## C5, Complement C5 in Macaca mulatta

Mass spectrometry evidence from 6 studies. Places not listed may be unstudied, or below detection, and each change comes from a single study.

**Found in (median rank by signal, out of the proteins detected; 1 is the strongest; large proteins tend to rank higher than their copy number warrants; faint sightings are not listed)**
cerebrospinal fluid — rank 200 of 750 (1 study)
pancreas — rank 1100 of 5300 (1 study)
aortic arch — rank 1200 of 4800 (1 study)
femoral vein — rank 1000 of 3300 (1 study)
seminal plasma — rank 920 of 1600 (1 study)
carotid artery — rank 1600 of 4500 (1 study)
femoral artery — rank 1500 of 3500 (1 study)
ovary — rank 2000 of 4400 (1 study)
liver — rank 2300 of 4900 (1 study)
heart — rank 1900 of 3300 (1 study)
kidney — rank 2700 of 5900 (1 study)
lung — rank 2900 of 6200 (1 study)
skin of back — rank 2900 of 5300 (1 study)
adrenal gland — rank 3900 of 7100 (1 study)
stomach — rank 3900 of 6600 (1 study)
thymus — rank 4000 of 6800 (1 study)
fallopian tube — rank 4000 of 6400 (1 study)
spleen — rank 4500 of 6400 (1 study)
pituitary gland — rank 4900 of 7200 (1 study)

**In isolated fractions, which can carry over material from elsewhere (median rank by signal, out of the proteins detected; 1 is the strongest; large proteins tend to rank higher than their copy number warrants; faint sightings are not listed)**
blood plasma, depleted of abundant proteins — rank 32 of 300 (1 study)
amniotic fluid, depleted of abundant proteins — rank 88 of 1300 (1 study)

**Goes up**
elderly (23-27 years) vs juvenile (3 years) [aortic arch of female rhesus macaques]: 18-fold (n=4)
elderly (23-27 years) vs young adult (7-8 years) [aortic arch of female rhesus macaques]: 8.1-fold (n=4)
rejection ongoing vs surviving non-rejected graft [aqueous humor of rhesus macaques with porcine corneal xenografts]: 4.2-fold (n=5)
graft rejection vs surviving non-rejected graft [aqueous humor of rhesus macaques with porcine corneal xenografts]: 4.6-fold (n=5)
elderly (23-27 years) vs juvenile (3 years) [lung of female rhesus macaques]: 2-fold (n=4)

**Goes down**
gestation day 110 vs day 85 [albumin-depleted amniotic fluid from pregnant rhesus macaques]: 1.5-fold (n=7)